fdhD, Sulfur carrier protein FdhD, Staphylococcus aureus [Q2FVX3]

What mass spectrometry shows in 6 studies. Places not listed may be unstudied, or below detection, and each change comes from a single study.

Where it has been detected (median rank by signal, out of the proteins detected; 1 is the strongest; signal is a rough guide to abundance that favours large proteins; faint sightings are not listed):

* cultured cells; rank 880 of 1700 (2 studies, 710 to 1100)

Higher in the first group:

* S. aureus Newman cultured in TSB | crizotinib (0.5x MIC, 2 h) vs untreated | 1.8-fold (n=3)
* Staphylococcus aureus USA300 Lac (JE2) cells | 6 µM L15 (5 h) vs DMSO | 5.9-fold (n=4)
* Staphylococcus aureus JE2 (MRSA) cultures grown on agar | growth in milk vs growth on BHI | 1.9-fold (n=5)
* Staphylococcus aureus JE2 (MRSA) cultures grown on agar | growth in milk vs growth on bovine serum | 2.1-fold (n=5)

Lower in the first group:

* Staphylococcus aureus USA300 JE2 strains grown in Mueller-Hinton broth | monensin-resistant mutant 2 vs susceptible parent strain | 1.6-fold (n=2)
* Staphylococcus aureus USA300 JE2 strains grown in Mueller-Hinton broth | monensin-resistant mutant 3 vs susceptible parent strain | 1.9-fold (n=2)
* Staphylococcus aureus USA300 JE2 strains grown in Mueller-Hinton broth | monensin-resistant mutant 4 vs susceptible parent strain | 2.4-fold (n=2)

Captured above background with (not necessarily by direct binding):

* activity-based probe pull-downs from Staphylococcus aureus cells | ABP2 probe (2 uM) vs DMSO | quantified only in ABP2 2uM (n=3)
* activity-based probe pull-downs from Staphylococcus aureus cells | ABP2 probe (5 uM) vs DMSO | quantified only in ABP2 5uM (n=3)
* activity-based probe pull-downs from Staphylococcus aureus cells | ABP4 probe (5 uM) vs DMSO | quantified only in ABP4 5uM (n=3)